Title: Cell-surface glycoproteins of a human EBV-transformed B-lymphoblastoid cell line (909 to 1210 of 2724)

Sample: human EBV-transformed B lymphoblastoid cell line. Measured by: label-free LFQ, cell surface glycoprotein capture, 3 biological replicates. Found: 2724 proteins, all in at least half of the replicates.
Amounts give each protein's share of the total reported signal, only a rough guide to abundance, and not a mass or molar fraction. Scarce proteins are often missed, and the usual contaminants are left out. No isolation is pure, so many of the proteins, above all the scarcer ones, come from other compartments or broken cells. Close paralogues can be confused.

- MSN | 90 ppm, known location: cell membrane and cytoplasm
- MYO5A | 90 ppm
- ACLY | 90 ppm, known location: cytoplasm and cytosol
- PSMA5 | 89 ppm, known location: cytoplasm and nucleus
- PTPN1 | 89 ppm, known location: endoplasmic reticulum
- RALY | 89 ppm, known location: nucleus
- MRPL3 | 89 ppm, known location: mitochondrion
- GEMIN5 | 89 ppm, known location: nucleus and nucleoplasm
- PMPCB | 89 ppm, known location: mitochondrion
- FAM3C | 89 ppm, known location: secreted and cytoplasmic vesicle
- TIMM44 | 89 ppm, known location: mitochondrion
- CTNNA1 | 89 ppm, known location: cytoplasm and cytoskeleton
- ACP1 | 88 ppm, known location: cytoplasm
- APOBEC3C | 88 ppm, known location: nucleus and cytoplasm
- GARS1 | 88 ppm, known location: cytoplasm and cell projection
- PTDSS1 | 88 ppm, known location: endoplasmic reticulum
- PSME2 | 88 ppm
- MT-CO3 | 88 ppm, known location: mitochondrion
- LDLR | 88 ppm, known location: cell membrane and membrane
- ADGRG5 | 87 ppm, known location: cell membrane
- LMNB2 | 87 ppm, known location: nucleus
- VWA8 | 87 ppm, known location: mitochondrion and peroxisome
- UQCRFS1/UQCRFS1P1 | 87 ppm, known location: mitochondrion
- HLA-DMB | 87 ppm, known location: late endosome membrane and lysosome
- RPS10/RPS10P5 | 87 ppm, known location: cytoplasm and nucleus
- THOC2 | 86 ppm, known location: nucleus and cytoplasm
- NECTIN1 | 86 ppm, known location: cell membrane and cell junction
- RAB38 | 86 ppm, known location: cell membrane and melanosome
- ATL3 | 86 ppm, known location: endoplasmic reticulum
- CPOX | 86 ppm, known location: mitochondrion
- NME1 | 86 ppm, known location: cytoplasm and nucleus
- AP2M1 | 86 ppm, known location: cell membrane and membrane
- TNFRSF10A | 86 ppm, known location: cell membrane and membrane raft
- H1-5 | 86 ppm, known location: nucleus and chromosome
- SPTLC1 | 86 ppm, known location: endoplasmic reticulum
- SPPL2A | 85 ppm, known location: late endosome membrane and lysosome
- STEAP3 | 85 ppm, known location: endosome membrane
- PDCD6IP | 85 ppm, known location: cytoplasm and cytosol
- ATP8A1 | 85 ppm, known location: cytoplasmic vesicle and secretory vesicle
- NDUFA13 | 85 ppm, known location: mitochondrion and nucleus
- IFNAR1 | 85 ppm, known location: cell membrane and late endosome
- SMCHD1 | 85 ppm, known location: chromosome
- HLA-DOB | 84 ppm, known location: endosome membrane and lysosome
- C16orf54 | 84 ppm, known location: membrane
- IMPDH2 | 84 ppm, known location: cytoplasm and nucleus
- POLR1A | 84 ppm, known location: nucleus and nucleolus
- ZNF512 | 84 ppm, known location: nucleus
- GOLM2 | 84 ppm, known location: membrane
- RO60 | 84 ppm, known location: cytoplasm
- PYCR2 | 83 ppm, known location: cytoplasm and mitochondrion
- SPCS2 | 83 ppm, known location: endoplasmic reticulum
- U2AF1 | 83 ppm, known location: nucleus
- PRRT3 | 83 ppm, known location: membrane
- HSD17B4 | 83 ppm, known location: peroxisome
- SEC22B | 83 ppm, known location: endoplasmic reticulum and Golgi
- EIF3L | 83 ppm, known location: cytoplasm
- ATP2B1 | 83 ppm, known location: cell membrane and basolateral cell membrane
- NUP188 | 82 ppm, known location: nucleus and nuclear pore complex
- SEL1L | 82 ppm, known location: endoplasmic reticulum
- ARPC4 | 82 ppm, known location: cytoplasm and cytoskeleton
- SLC7A7 | 82 ppm, known location: basolateral cell membrane
- SMARCA2 | 82 ppm, known location: nucleus
- SUCLG1 | 82 ppm, known location: mitochondrion
- PLXNB1 | 82 ppm, known location: cell membrane and secreted
- YWHAZ | 82 ppm, known location: cytoplasm and melanosome
- ADCY7 | 82 ppm, known location: membrane
- LPCAT1 | 81 ppm, known location: endoplasmic reticulum and Golgi
- PMPCA | 81 ppm, known location: mitochondrion
- TLR6 | 80 ppm, known location: cell membrane and cytoplasmic vesicle
- MGAT2 | 80 ppm, known location: Golgi
- MRPS12 | 80 ppm, known location: mitochondrion
- CAP1 | 80 ppm, known location: cell membrane
- CD109 | 80 ppm, known location: cell membrane
- DOCK10 | 80 ppm, known location: nucleus and cytoplasm
- DAP3 | 80 ppm, known location: mitochondrion
- ZNF326 | 80 ppm, known location: nucleus
- DSC2 | 79 ppm, known location: cell membrane and cell junction
- DDB1 | 79 ppm, known location: cytoplasm and nucleus
- XPOT | 79 ppm, known location: nucleus and cytoplasm
- PUM3 | 79 ppm, known location: nucleus and nucleolus
- PCID2 | 79 ppm, known location: cytoplasm and nucleus
- DIS3 | 78 ppm, known location: cytoplasm and nucleus
- PSAP | 78 ppm, known location: lysosome and secreted
- SF3A3 | 78 ppm, known location: nucleus
- PSMC3 | 78 ppm, known location: cytoplasm and nucleus
- FERMT3 | 78 ppm, known location: cell projection and podosome
- PSMC6 | 77 ppm, known location: cytoplasm and nucleus
- TFAM | 77 ppm, known location: mitochondrion
- BTAF1 | 77 ppm, known location: nucleus
- SRPRB | 77 ppm, known location: endoplasmic reticulum
- XPO5 | 76 ppm, known location: nucleus and cytoplasm
- RPL22L1 | 76 ppm
- CNR2 | 76 ppm, known location: cell membrane and cell projection
- PRDX4 | 76 ppm, known location: cytoplasm and endoplasmic reticulum
- ETFB | 75 ppm, known location: mitochondrion
- SMARCD2 | 75 ppm, known location: nucleus
- BUB3 | 75 ppm, known location: nucleus and chromosome
- PRPS1 | 75 ppm
- BAZ1A | 75 ppm, known location: nucleus
- APMAP | 75 ppm, known location: membrane
- ACSL1 | 75 ppm, known location: mitochondrion and peroxisome
- RAB11B/RAB11A | 74 ppm, known location: recycling endosome membrane and cytoplasmic vesicle
- SF3B6 | 74 ppm, known location: nucleus
- MRPL13 | 74 ppm, known location: mitochondrion
- UNC45A | 74 ppm, known location: cytoplasm and perinuclear region
- MRPS34 | 74 ppm, known location: mitochondrion
- NDUFV2 | 74 ppm, known location: mitochondrion
- DNAJA3 | 74 ppm, known location: mitochondrion and cytoplasm
- ESYT2 | 74 ppm, known location: cell membrane and endoplasmic reticulum
- NDUFA4 | 74 ppm, known location: mitochondrion
- CYBC1 | 74 ppm, known location: endoplasmic reticulum
- GNAI3 | 74 ppm, known location: cytoplasm and cell membrane
- EMD | 74 ppm, known location: nucleus
- SLC39A6 | 74 ppm, known location: cell membrane and cell projection
- RTN4 | 73 ppm, known location: endoplasmic reticulum and cell membrane
- RAB8A | 73 ppm, known location: cell membrane and Golgi
- CSK | 73 ppm, known location: cytoplasm and cell membrane
- MRPL9 | 73 ppm, known location: mitochondrion
- CKAP5 | 73 ppm, known location: cytoplasm and cytoskeleton
- ATAD3B | 73 ppm, known location: mitochondrion
- ATP2B4 | 72 ppm, known location: cell membrane and cell projection
- TYK2 | 72 ppm
- HNRNPR | 72 ppm, known location: nucleus and microsome
- NUP155 | 72 ppm, known location: nucleus and nuclear pore complex
- P2RY8 | 72 ppm, known location: cell membrane
- WDFY4 | 72 ppm, known location: early endosome and endoplasmic reticulum
- KTN1 | 71 ppm, known location: endoplasmic reticulum
- SUPT5H | 71 ppm, known location: nucleus
- ATP5MF | 71 ppm, known location: mitochondrion
- SQOR | 71 ppm, known location: mitochondrion
- BLTP1 | 71 ppm, known location: cell membrane and endoplasmic reticulum
- CAPZB | 71 ppm, known location: cytoplasm and cytoskeleton
- KHSRP | 71 ppm, known location: nucleus and cytoplasm
- APOOL | 71 ppm, known location: mitochondrion
- ACOT9 | 71 ppm, known location: mitochondrion
- EBI3 | 71 ppm, known location: secreted
- NDUFS8 | 71 ppm, known location: mitochondrion
- NDUFB10 | 71 ppm, known location: mitochondrion
- MRPS35 | 71 ppm, known location: mitochondrion
- SDF2L1 | 70 ppm, known location: endoplasmic reticulum
- SCAMP3 | 70 ppm, known location: membrane
- XPO7 | 70 ppm, known location: cytoplasm and nucleus
- DDX41 | 70 ppm, known location: nucleus and cytoplasm
- SLC26A2 | 69 ppm, known location: cell membrane and apical cell membrane
- VAV1 | 69 ppm
- POLR2A | 69 ppm, known location: nucleus and cytoplasm
- TUBB6 | 69 ppm, known location: cytoplasm and cytoskeleton
- SPPL2B | 69 ppm, known location: cell membrane and Golgi
- PYCR1 | 69 ppm, known location: mitochondrion
- CCR10 | 69 ppm, known location: cell membrane
- EIF2S3/EIF2S3B | 69 ppm, known location: cytoplasm and cytosol
- SERINC3 | 69 ppm, known location: cell membrane and Golgi
- DSP | 69 ppm, known location: cell junction and desmosome
- SLC7A11 | 68 ppm, known location: cell membrane and cell projection
- GALNT2 | 68 ppm, known location: Golgi and secreted
- H6PD | 68 ppm, known location: endoplasmic reticulum
- IL27RA | 68 ppm, known location: membrane
- RAB18 | 68 ppm, known location: endoplasmic reticulum and Golgi
- EIF4A3 | 68 ppm, known location: nucleus and cytoplasm
- MGST3 | 67 ppm, known location: mitochondrion
- SLC9A7 | 67 ppm, known location: Golgi and recycling endosome membrane
- TIMM23/TIMM23B | 67 ppm, known location: mitochondrion
- FCGR2B | 67 ppm, known location: cell membrane
- SCRIB | 67 ppm, known location: cell membrane and cell junction
- MRPL39 | 67 ppm, known location: mitochondrion
- KHDRBS1 | 67 ppm, known location: nucleus and cytoplasm
- LACTB | 67 ppm, known location: mitochondrion
- ACAP1 | 66 ppm, known location: recycling endosome membrane
- ZW10 | 66 ppm, known location: cytoplasm and endoplasmic reticulum
- TTF2 | 66 ppm, known location: cytoplasm and nucleus
- LIMA1 | 66 ppm, known location: cytoplasm and cell junction
- NHP2 | 66 ppm, known location: nucleus and nucleolus
- PON2 | 66 ppm, known location: membrane
- RSL1D1 | 66 ppm, known location: nucleus and nucleolus
- GATAD2B | 65 ppm, known location: nucleus and chromosome
- SCARF1 | 65 ppm, known location: membrane
- SCP2 | 65 ppm, known location: peroxisome and cytoplasm
- DDX6 | 65 ppm, known location: cytoplasm and p-body
- EXOSC10 | 65 ppm, known location: cytoplasm and nucleus
- CD27 | 65 ppm, known location: cell membrane
- PSMD11 | 65 ppm, known location: nucleus and cytoplasm
- MRPS27 | 65 ppm, known location: cytoplasm and mitochondrion
- DNMT1 | 64 ppm, known location: nucleus
- DERL1 | 64 ppm, known location: endoplasmic reticulum
- ME2 | 64 ppm, known location: mitochondrion
- HK2 | 64 ppm, known location: mitochondrion and cytoplasm
- SLC12A4 | 64 ppm, known location: cell membrane
- MRPS7 | 64 ppm, known location: mitochondrion
- DNAAF5 | 64 ppm, known location: cytoplasm and dynein axonemal particle
- INTS7 | 64 ppm, known location: nucleus and chromosome
- TACSTD2 | 64 ppm, known location: membrane
- TNFRSF10B | 64 ppm, known location: membrane
- RARS2 | 64 ppm, known location: mitochondrion
- IGF2BP3 | 63 ppm, known location: nucleus and cytoplasm
- MRPL16 | 63 ppm, known location: mitochondrion
- IDH3G | 63 ppm, known location: mitochondrion
- ERGIC1 | 63 ppm, known location: endoplasmic reticulum and Golgi
- CHAMP1 | 63 ppm, known location: nucleus and chromosome
- SEMA4A | 63 ppm, known location: cell membrane
- SLC44A1 | 63 ppm, known location: cell membrane and mitochondrion
- ZDHHC5 | 62 ppm, known location: cell membrane and synapse
- SEC31A | 62 ppm, known location: cytoplasm and cytoplasmic vesicle
- SRM | 62 ppm
- ADAM9 | 62 ppm, known location: cell membrane and secreted
- DNAJC11 | 62 ppm, known location: mitochondrion
- USO1 | 62 ppm, known location: cytoplasm and cytosol
- PILRA | 62 ppm, known location: cell membrane and secreted
- RAB2A | 62 ppm, known location: endoplasmic reticulum and melanosome
- SIRPB1 | 62 ppm, known location: membrane
- HSDL2 | 62 ppm, known location: peroxisome and mitochondrion
- TUBB3 | 62 ppm, known location: cytoplasm and cytoskeleton
- TARS1 | 62 ppm, known location: cytoplasm
- THEM6 | 61 ppm, known location: secreted
- SNRPA | 61 ppm, known location: nucleus
- DIAPH1 | 61 ppm, known location: cell membrane and cell projection
- TARS2 | 61 ppm, known location: mitochondrion
- POGZ | 61 ppm, known location: nucleus and chromosome
- GBF1 | 61 ppm, known location: Golgi and endoplasmic reticulum
- JAK3 | 61 ppm, known location: endomembrane system and cytoplasm
- ERGIC2 | 61 ppm, known location: endoplasmic reticulum and Golgi
- RPS28 | 61 ppm, known location: cytoplasm and cytosol
- SEMA4C | 61 ppm, known location: postsynaptic density membrane and cytoplasmic vesicle
- RAB5C | 61 ppm, known location: cell membrane and early endosome membrane
- DDX10 | 61 ppm, known location: cytoplasm and nucleus
- CD63 | 61 ppm, known location: cell membrane and lysosome
- CYB5R3 | 60 ppm, known location: endoplasmic reticulum and mitochondrion
- XRN2 | 60 ppm, known location: nucleus and nucleolus
- NAP1L1 | 60 ppm, known location: nucleus and melanosome
- RCN1 | 60 ppm, known location: endoplasmic reticulum
- LETM1 | 60 ppm, known location: mitochondrion
- MRPS9 | 60 ppm, known location: mitochondrion
- TOMM22 | 60 ppm, known location: mitochondrion
- FTSJ3 | 60 ppm, known location: nucleus and nucleolus
- FASTKD5 | 60 ppm, known location: mitochondrion
- ERGIC3 | 60 ppm, known location: endoplasmic reticulum and Golgi
- IL2RG | 60 ppm, known location: cell membrane and cell surface
- MBOAT7 | 60 ppm, known location: endoplasmic reticulum
- CD1C | 60 ppm, known location: cell membrane and endosome membrane
- FUS | 60 ppm, known location: nucleus
- SDAD1 | 59 ppm, known location: nucleus and nucleolus
- ILK | 59 ppm, known location: cell junction and focal adhesion
- ERH | 59 ppm, known location: nucleus
- PPP6C | 59 ppm, known location: mitochondrion and cytoplasm
- UGDH | 59 ppm
- TMED4 | 59 ppm, known location: endoplasmic reticulum
- FANCI | 59 ppm, known location: nucleus and cytoplasm
- MAN1B1 | 59 ppm, known location: endoplasmic reticulum
- G3BP2 | 58 ppm, known location: cytoplasm and stress granule
- SUCLG2 | 58 ppm, known location: mitochondrion
- TSPAN14 | 58 ppm, known location: cell membrane
- MYO1E | 58 ppm, known location: cytoplasm and cytoskeleton
- NEK7 | 58 ppm, known location: nucleus and cytoplasm
- SIGLEC10 | 57 ppm, known location: cell membrane and secreted
- TRIP13 | 57 ppm
- CDC5L | 57 ppm, known location: nucleus and cytoplasm
- PRKD2 | 57 ppm, known location: cytoplasm and cell membrane
- SPTBN2 | 57 ppm, known location: cytoplasm and cytoskeleton
- MVP | 57 ppm, known location: cytoplasm and nucleus
- NUP85 | 57 ppm, known location: nucleus and nuclear pore complex
- MAN1A2 | 57 ppm, known location: Golgi
- ATG9A | 57 ppm, seen in 2 of 3, known location: preautophagosomal structure membrane and cytoplasmic vesicle
- RHOT2 | 57 ppm, known location: mitochondrion
- FFAR2 | 57 ppm, known location: cell membrane
- TPM4 | 57 ppm, known location: cytoplasm and cytoskeleton
- PNO1 | 57 ppm, known location: nucleus and nucleolus
- RRBP1 | 56 ppm, known location: endoplasmic reticulum
- PBRM1 | 56 ppm, known location: nucleus
- SLC43A2 | 56 ppm, known location: cell membrane and basolateral cell membrane
- SRP72 | 56 ppm, known location: cytoplasm and endoplasmic reticulum
- SNRPG/SNRPGP15 | 56 ppm, known location: cytoplasm and cytosol
- ATXN2L | 56 ppm, known location: membrane and cytoplasm
- SEPTIN1 | 56 ppm, known location: cytoplasm and cytoskeleton
- ALYREF | 56 ppm, seen in 2 of 3, known location: nucleus and cytoplasm
- MRPL43 | 56 ppm, known location: mitochondrion
- RBM15 | 56 ppm, known location: nucleus and nucleoplasm
- COPE | 55 ppm, known location: cytoplasm and Golgi
- CDK2 | 55 ppm, known location: cytoplasm and cytoskeleton
- IKZF2 | 55 ppm, known location: nucleus
- TNFRSF17 | 55 ppm, known location: cell membrane and endomembrane system
- DHCR24 | 55 ppm, known location: endoplasmic reticulum and Golgi
- IGHD | 55 ppm, known location: secreted and cell membrane
- APRT | 55 ppm, known location: cytoplasm
- GLYR1 | 55 ppm, known location: nucleus and chromosome
- EIF3G | 55 ppm, known location: cytoplasm and nucleus
- CDC42 | 54 ppm, known location: cell membrane and cytoplasm
- NDUFA6 | 54 ppm, known location: mitochondrion
- RFC1 | 54 ppm, known location: nucleus
- AP2B1 | 54 ppm, known location: cell membrane and membrane
- GNL2 | 54 ppm, known location: nucleus and nucleolus
- RAB21 | 54 ppm, known location: endoplasmic reticulum and Golgi
- TM2D2 | 54 ppm, known location: membrane
- OSBPL8 | 54 ppm, known location: endoplasmic reticulum and nucleus
- AHCY | 53 ppm, known location: cytoplasm and melanosome
- UTP6 | 53 ppm, known location: nucleus and nucleolus
- AIFM1 | 53 ppm, known location: mitochondrion and cytoplasm
- PRMT5 | 53 ppm, known location: cytoplasm and nucleus
- RPL23A | 53 ppm, known location: cytoplasm and nucleus
- EEF1D | 53 ppm, known location: nucleus
- SART3 | 53 ppm, known location: nucleus and nucleoplasm
- CBX3 | 52 ppm, known location: nucleus
- AP2A1 | 52 ppm, known location: cell membrane and membrane
- SEC11A | 52 ppm, known location: endoplasmic reticulum